c-Rel knockout versus wild-type mouse hepatocyte secretome, untreated

Conditioned medium from cultured primary hepatocytes of c-Rel knockout mice was compared with that of wild-type hepatocytes, both without stimulation. c-Rel is a subunit of the NF-κB transcription factor family, and the study examines its role in energy metabolism and fibrosis.

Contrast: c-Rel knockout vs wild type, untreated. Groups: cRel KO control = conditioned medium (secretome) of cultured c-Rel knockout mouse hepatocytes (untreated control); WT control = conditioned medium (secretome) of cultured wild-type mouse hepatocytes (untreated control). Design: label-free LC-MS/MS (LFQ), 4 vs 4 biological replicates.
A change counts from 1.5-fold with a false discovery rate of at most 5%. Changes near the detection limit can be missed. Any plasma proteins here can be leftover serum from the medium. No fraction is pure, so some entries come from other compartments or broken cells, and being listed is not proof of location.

Of 1193 proteins compared, 5 were higher and none lower in “cRel KO control” than in “WT control”.

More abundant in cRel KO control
- Acox1  2.9x, 4/4 agree, q=0.007
- Ces1  2x, 4/4 agree, q=0.01
- Acaa1b  1.8x, 4/4 agree, q=0.02
- Ces1d  1.7x, 4/4 agree, q=0.02

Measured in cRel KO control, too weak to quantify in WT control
- Hyi  4/4 replicates

The proteins that rise include peroxisomal fatty acid oxidation enzymes (Acox1, Acaa1b) and liver carboxylesterases (Ces1, Ces1d), which hints at altered lipid handling. Because the hepatocytes come from separate knockout and wild-type mice, some of the difference may reflect individual animals.